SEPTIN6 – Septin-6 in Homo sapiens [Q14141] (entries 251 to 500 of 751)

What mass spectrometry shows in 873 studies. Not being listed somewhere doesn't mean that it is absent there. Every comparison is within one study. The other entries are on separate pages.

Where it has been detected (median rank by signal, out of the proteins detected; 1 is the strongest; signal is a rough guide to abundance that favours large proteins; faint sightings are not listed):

* Patu-T cells: #1400 of 2800 (1 study)
* SU-DIPGXIII cells: #1300 of 2600 (1 study)
* cardiac organoids: #1900 of 5200 (2 studies, 1200 to 2600)
* skin: #1600 of 3700 (7 studies, 770 to 3000)
* colon: #1800 of 4600 (4 studies, 600 to 1900)
* lung: #1800 of 4700 (5 studies, 610 to 3600)
* mesenchymal stem cells: #2200 of 6900 (2 studies, 820 to 3600)
* meibomian gland carcinoma cells: #1600 of 3800 (1 study)
* HEL cells: #2000 of 5500 (1 study)
* THP-1 cells (Homo sapiens with Semliki Forest virus): #1900 of 4900 (1 study)
* iPSC-derived cardiomyocytes: #2100 of 6000 (7 studies, 880 to 3900)
* H460 cells: #2200 of 6500 (1 study)
* trophectoderm stem cells: #1500 of 3000 (1 study)
* lung tumor: #1900 of 4700 (5 studies, 1100 to 2900)
* HUVEC: #2400 of 7500 (4 studies, 1600 to 3300)
* MCF7-TR cells: #1600 of 3100 (1 study)
* Panc-1 cells: #2200 of 6200 (6 studies, 1300 to 3500)
* iPSC-derived endothelial cells: #2300 of 6700 (1 study)
* ileum: #1700 of 3500 (1 study)
* MKN cells: #1300 of 2200 (1 study)
* lung endothelial cells: #2600 of 8500 (1 study)
* tumor: #2200 of 6200 (1 study)
* neural stem cells: #2600 of 8400 (2 studies, 2600 to 2700)
* placenta barrier model: #2400 of 7000 (1 study)
* SK-N-SH cells (Homo sapiens with Severe acute respiratory syndrome coronavirus 2): #1900 of 4600 (1 study)
* U2OS cells: #2300 of 6500 (12 studies, middle half 1900 to 2900)
* amnion: #1300 of 2100 (1 study)
* choroid plexus organoids: #2300 of 6300 (1 study)
* HepAD38 cells: #1900 of 4400 (1 study)
* liver endothelial cells: #2600 of 8400 (1 study)
* adrenal medulla: #1400 of 2400 (1 study)
* melanoma: #2500 of 7300 (3 studies, 2300 to 3000)
* head and neck squamous cell carcinoma tumor: #2800 of 9200 (1 study)
* 92-1 cells: #1600 of 2900 (1 study)
* colorectal tumor: #2100 of 5100 (4 studies, 1800 to 3700)
* PC-3 cells: #2200 of 5800 (8 studies, middle half 1800 to 2300)
* liver: #2000 of 4800 (17 studies, middle half 1700 to 2600)
* adipose tissue mast cells: #1600 of 3000 (1 study)
* NCI-H292 cells: #2300 of 6000 (1 study)
* BeWo b30 cells: #1900 of 4000 (1 study)
* kidney endothelial cells: #2700 of 8500 (1 study)
* U937 cells: #2200 of 5400 (6 studies, 1200 to 2400)
* iPSC-derived podocytes: #1700 of 3400 (1 study)
* granulosa cells: #2000 of 4600 (3 studies, 340 to 2600)
* metastatic pancreatic ductal adenocarcinoma tumor: #2500 of 7000 (1 study)
* double-positive cells: #2300 of 5800 (1 study)
* cultured cancer cells: #2800 of 8300 (1 study)
* OCI cells: #1600 of 2600 (1 study)
* uterine fluid: #1500 of 2400 (1 study)
* ovarian clear cell carcinoma cells: #2400 of 6100 (1 study)
* ovarian tumor: #2600 of 7300 (3 studies, 2300 to 2600)
* SW620 cells: #2500 of 6500 (5 studies, 1500 to 2700)
* femoral artery: #1800 of 3600 (1 study)
* synovial membrane: #2500 of 7000 (1 study)
* K562 cells: #2400 of 5900 (19 studies, middle half 1900 to 2700)
* SW480 cells: #2700 of 7400 (6 studies, 2400 to 3300)
* skin mast cells: #1700 of 2900 (1 study)
* T47D cells: #1900 of 3800 (5 studies, 640 to 3200)
* liver metastasis: #2600 of 7000 (1 study)
* testis: #2400 of 5700 (1 study)
* THP-1 cells (Homo sapiens with Mycobacterium marinum): #1700 of 3100 (1 study)
* KM12 cells: #2600 of 6700 (1 study)
* KMS-34 cells: #2100 of 4700 (1 study)
* ovary: #1900 of 3600 (2 studies, 790 to 3000)
* OCI-AML3 cells: #2200 of 5100 (2 studies, 2100 to 2400)
* HK-2 cells (Homo sapiens with Severe acute respiratory syndrome coronavirus 2): #2100 of 4300 (1 study)
* PANC-1 and stellate cell co-culture: #1500 of 2200 (1 study)
* SaOS-2 cells: #2300 of 5400 (2 studies, 1800 to 2900)
* brain endothelial cells: #2900 of 8500 (1 study)
* endothelial colony forming cells: #2900 of 8300 (1 study)
* THP-1 macrophages: #2400 of 5500 (5 studies, 2100 to 3000)
* temporal artery: #2100 of 4200 (1 study)
* cardiac endothelial cells: #3000 of 8400 (1 study)
* CHLA-266 cells: #1700 of 2700 (1 study)
* colon mucosa: #2000 of 3700 (4 studies, 1600 to 2600)
* MEG-01 cells: #2800 of 7300 (2 studies)
* ERα-CALUX cells: #2300 of 4700 (1 study)
* aortic endothelial cells: #3100 of 8600 (1 study)
* PSN1 cells: #3100 of 8900 (1 study)
* HCC1937 cells: #2100 of 4100 (1 study)
* aortic valve: #2000 of 3800 (1 study)
* trophoblast stem cells: #2200 of 4400 (1 study)
* U1 cells (Homo sapiens with Human immunodeficiency virus 1): #2700 of 6400 (1 study)
* cardiac microtissues: #1800 of 2800 (1 study)
* HEK293T cells: #2600 of 5800 (31 studies, middle half 2000 to 2800)
* neural progenitor cells: #2700 of 6500 (4 studies, 1200 to 4300)
* aortic smooth muscle cells: #2500 of 5300 (1 study)
* skin fibroblasts: #2100 of 3800 (3 studies, 1600 to 3500)
* pancreatic neuroendocrine neoplasm: #2800 of 7000 (1 study)
* cholangiocytes: #2900 of 7500 (1 study)
* lung microvascular endothelial cells: #2300 of 4600 (1 study)
* A2780 cells: #2900 of 7300 (3 studies, 2800 to 3700)
* THP-1 macrophages (Homo sapiens with Vaccinia virus): #2900 of 7200 (1 study)
* HFF-1 cells: #2900 of 7200 (2 studies)
* induced pluripotent stem cells: #3000 of 7700 (14 studies, middle half 2400 to 3700)
* HEK293 cells: #2800 of 6600 (35 studies, middle half 2100 to 3700)
* breast tumor: #1900 of 3100 (4 studies, 1400 to 2100)
* EA.hy926 cells: #3100 of 7900 (2 studies, 2200 to 4000)
* mitral valve: #1900 of 3000 (1 study)
* epithelial cells: #1900 of 2900 (1 study)
* right atrial appendage: #2200 of 3900 (1 study)
* LM3 cells: #2500 of 5300 (1 study)
* left ventricle: #2700 of 6100 (2 studies, 1800 to 3700)
* LPS141 cells: #2900 of 6600 (1 study)
* kidney cortex: #2800 of 6200 (1 study)
* fibroblastic foci: #1800 of 2700 (1 study)
* placental villi (Homo sapiens with Zika virus): #2000 of 3200 (1 study)
* trophectoderm-like cells: #3300 of 8600 (1 study)
* umbilical vein endothelial cells: #2800 of 6200 (2 studies, 2600 to 3000)
* H9 embryonic stem cells: #2400 of 4600 (1 study)
* A1847 cells: #2400 of 4400 (1 study)
* T-REx-293 cells: #3000 of 7100 (2 studies, 2500 to 3500)
* Ewing sarcoma xenograft tumors (Homo sapiens with Mus musculus): #2700 of 5600 (1 study)
* 22Rv1 cells: #2600 of 5000 (2 studies, 2000 to 3100)
* prostate cancer cells: #3600 of 9600 (1 study)
* cervical squamous cell carcinoma cells: #2900 of 6300 (1 study)
* kidney: #2100 of 3200 (3 studies, 1300 to 2900)
* HEK293T cells (Homo sapiens with Severe acute respiratory syndrome coronavirus 2): #2600 of 5200 (1 study)
* iris: #1900 of 2800 (1 study)
* HGEK-16 gingival keratinocytes (Homo sapiens with Aggregatibacter aphrophilus): #2100 of 3300 (1 study)
* HGEK-16 gingival keratinocytes (Homo sapiens with Aggregatibacter actinomycetemcomitans): #2100 of 3300 (1 study)
* pancreatic cancer cells: #3100 of 7000 (2 studies, 2000 to 4200)
* pancreatic cancer cell lines: #2200 of 3500 (1 study)
* RD cells: #3300 of 7700 (2 studies, 3000 to 3500)
* Huh7 xenograft tumor (Homo sapiens with Mus musculus): #2500 of 4400 (1 study)
* iPSC-derived cardioids: #2500 of 4600 (1 study)
* A549 cells: #3100 of 6900 (17 studies, middle half 2700 to 3500)
* hepatocyte spheroids: #2100 of 3200 (1 study)
* HepG2 cells: #3200 of 7200 (15 studies, middle half 2600 to 3800)
* muscle-tendon tissue: #2100 of 3000 (1 study)
* HUVEC-CS cells: #2900 of 5900 (1 study)
* brain organoids (Homo sapiens with Oropouche virus): #2700 of 5200 (1 study)
* CaOV3 cells: #2700 of 5000 (1 study)
* placental villi: #2100 of 3200 (1 study)
* induced hepatocytes: #2900 of 5900 (1 study)
* SK-OV-3 cells: #2400 of 3900 (3 studies, 710 to 2900)
* oral squamous cell carcinoma: #2600 of 4600 (1 study)
* A549 cells (Homo sapiens with Human adenovirus C serotype 5): #2900 of 5600 (1 study)
* 451Lu cells: #2400 of 4000 (1 study)
* blood outgrowth endothelial cells: #3500 of 8300 (1 study)
* embryoid bodies: #3300 of 7200 (1 study)
* glioblastoma cells: #3200 of 6900 (2 studies, 770 to 5700)
* keratinocytes: #2400 of 3800 (1 study)
* jejunal enterocytes: #3100 of 6200 (1 study)
* retinal pigment epithelium: #3300 of 7100 (1 study)
* HGEK-16 gingival keratinocytes (Homo sapiens with Aggregatibacter aphrophilus with Aggregatibacter actinomycetemcomitans): #2300 of 3300 (1 study)
* SKOV3-IP1 cells: #3100 of 6300 (1 study)
* H4 neuroglioma cells: #2300 of 3500 (1 study)
* synovial fibroblasts: #3100 of 6000 (1 study)
* RC-K8 cells: #3600 of 7800 (1 study)
* A-498 cells: #3500 of 7400 (1 study)
* RKO cells: #3400 of 7000 (5 studies, 1500 to 4300)
* SW480 and SW620 cells: #2500 of 3700 (1 study)
* telencephalic organoids: #3200 of 5900 (1 study)
* lung adenocarcinoma cells: #3500 of 7100 (2 studies, 2700 to 4300)
* kidney tubulointerstitium: #3400 of 6800 (1 study)
* dermal lymphatic endothelial cells: #2800 of 4600 (1 study)
* Huh7 cells (Homo sapiens with MERS coronavirus): #3400 of 6900 (1 study)
* brain microvascular endothelial cells: #3000 of 5300 (3 studies, 820 to 3500)
* primary hepatocytes: #3100 of 5400 (2 studies, 2700 to 3400)
* OVCAR-8 cells: #3300 of 6300 (2 studies, 2900 to 3800)
* A549-ACE2 cells: #3100 of 5400 (2 studies, 3000 to 3200)
* A549-ACE2 cells (Homo sapiens with Severe acute respiratory syndrome coronavirus 2): #3100 of 5400 (2 studies, 3000 to 3200)
* Huh7 cells: #3600 of 7200 (7 studies, 1600 to 6500)
* A549-ACE2 cells (Homo sapiens with Severe acute respiratory syndrome-related coronavirus): #3200 of 5700 (1 study)
* EBC-1 cells: #3600 of 7100 (1 study)
* 293T cells: #3700 of 7600 (1 study)
* carotid atherosclerotic plaque: #2800 of 4400 (1 study)
* OV231 cells: #3600 of 7200 (1 study)
* breast: #3500 of 6600 (2 studies)
* HEK293 Flp-In cells: #3900 of 8400 (1 study)
* thyroid gland: #2800 of 4100 (2 studies, 2700 to 2800)
* 293T cells (Homo sapiens with Severe acute respiratory syndrome coronavirus 2): #3700 of 7600 (1 study)
* HPAF-II cells: #3000 of 4900 (1 study)
* Capan-2 cells: #3000 of 4900 (1 study)
* embryonic stem cells: #3700 of 7200 (5 studies, 1700 to 4900)
* jejunal mucosa: #3500 of 6400 (1 study)
* hepatocytes: #2800 of 4300 (4 studies, 2200 to 3400)
* heart left ventricle: #3600 of 6800 (2 studies, 3500 to 3600)
* MIA PaCa-2 cells: #3400 of 6100 (5 studies, 980 to 6000)
* LNCaP AI cells: #3600 of 6700 (1 study)
* nasal epithelium ALI culture: #2900 of 4300 (1 study)
* nasal epithelium ALI culture (Homo sapiens with Severe acute respiratory syndrome coronavirus 2): #2900 of 4300 (1 study)
* endothelial cells: #2900 of 4300 (1 study)
* AC16 cells: #3500 of 6500 (2 studies, 3500 to 3600)
* pancreatic duct-like organoids: #3100 of 5200 (2 studies, 2600 to 3700)
* fibroblasts: #3800 of 7300 (3 studies, 2800 to 5100)
* RCC4 cells: #3500 of 6300 (1 study)
* Ishikawa cells: #3700 of 6800 (1 study)
* cancer cell lines: #3800 of 7300 (1 study)
* DU145 cells: #3600 of 6200 (2 studies, 2800 to 4300)
* OECM-1 cells: #3700 of 6700 (1 study)
* A375 cells: #3500 of 6000 (8 studies, middle half 3000 to 3600)
* iPSC-derived cardiac cells: #3700 of 6800 (1 study)
* pancreas: #3600 of 6300 (2 studies, 3300 to 3900)
* gingival fibroblasts (Homo sapiens with Human alphaherpesvirus 1): #3300 of 5200 (1 study)
* myocardium: #3500 of 6000 (1 study)
* liver spheroids: #3500 of 5900 (1 study)
* A549 cells (Homo sapiens with Influenza A virus): #4300 of 8800 (2 studies, 3300 to 5300)
* DLD-1 cells: #4400 of 9300 (2 studies, 3400 to 5500)
* HFF-1 cells (Homo sapiens with Human betaherpesvirus 5): #3300 of 5100 (1 study)
* Flp-In 293 cells: #4000 of 7700 (1 study)
* dermal microvascular endothelial cells: #3800 of 6700 (2 studies, 3200 to 4300)
* MCF7 and T47D cells: #4000 of 7400 (1 study)
* interventricular septum: #3400 of 5400 (1 study)
* iPSC-derived midbrain progenitor cells: #3800 of 6700 (1 study)
* BT-549 cells: #3700 of 6100 (2 studies, 3100 to 4400)
* liver sinusoidal endothelial cells: #3900 of 6800 (1 study)
* skin organoid epidermis: #4000 of 7100 (1 study)
* SUM159PT cells: #3400 of 5300 (1 study)
* differentiated neural progenitor cells: #3700 of 5900 (1 study)
* Huh7 cells (Homo sapiens with SARS coronavirus): #3800 of 6500 (1 study)
* LS180 cells: #5000 of 11000 (1 study)
* hepatic stellate cells: #3800 of 6400 (1 study)
* Panc 10.05 cells: #3500 of 5500 (1 study)
* SK-MEL-147 cells: #4300 of 8000 (1 study)
* BT-474 cells: #4300 of 8000 (2 studies, 4100 to 4500)
* KM12C cells: #4000 of 6800 (1 study)
* LX-2 cells: #4100 of 7300 (2 studies, 3800 to 4400)
* stem cell-derived cerebral organoids: #3600 of 5600 (1 study)
* Huh1 cells: #3700 of 5900 (2 studies, 1900 to 5600)
* mesangial cells: #4000 of 6800 (1 study)
* LNCaP cells: #3900 of 6400 (4 studies, 1900 to 4000)
* HFFF-TERT fibroblasts (Homo sapiens with Human betaherpesvirus 5): #4100 of 7000 (2 studies, 3600 to 4600)
* kidney tubular epithelial cells: #4700 of 9200 (1 study)
* SCaBER cells: #3600 of 5400 (1 study)
* MDA-MB-231 cells: #4200 of 7100 (8 studies, middle half 2900 to 4700)
* HT-29 cells: #4600 of 8600 (2 studies, 4500 to 4700)
* HaCaT cells: #4600 of 8400 (3 studies, 1400 to 5900)
* HCT116 cells: #4000 of 6500 (6 studies, 2700 to 5600)
* UM-UC-3 cells: #3600 of 5200 (1 study)
* H1299 cells: #4400 of 7500 (2 studies, 4300 to 4500)
* Huh7 cells (Homo sapiens with Severe acute respiratory syndrome coronavirus 2): #4400 of 7600 (1 study)
* iPSC-derived astrocytes: #4200 of 6800 (3 studies, 3500 to 4400)
* GP2d cells: #4200 of 6700 (1 study)
* SNU-423 cells: #4200 of 6600 (1 study)
* NCI-H1568 cells: #4400 of 7200 (1 study)
* thoracic aorta: #4300 of 6800 (1 study)
* SK-MEL-2 cells: #4200 of 6600 (1 study)
* NCI-H660 cells: #5000 of 9500 (1 study)
* MCF10A cells: #4500 of 7400 (3 studies, 3700 to 4700)
* Calu-3 cells (Homo sapiens with Severe acute respiratory syndrome coronavirus 2): #4500 of 7400 (1 study)
* MRC-5 cells: #4100 of 5900 (1 study)
* Hep3B2.1-7 cells: #4300 of 6600 (1 study)
* MEL202 R625G-DEG cells: #4700 of 7900 (1 study)
* gastric cancer cell lines: #4600 of 7500 (1 study)
* exocrine pancreas: #4400 of 6700 (1 study)
* HPAC cells: #4300 of 6100 (1 study)
* colorectal cancer organoids: #4300 of 6200 (1 study)
* A549-hACE2 cells (Homo sapiens with Severe acute respiratory syndrome coronavirus 2): #4500 of 6700 (1 study)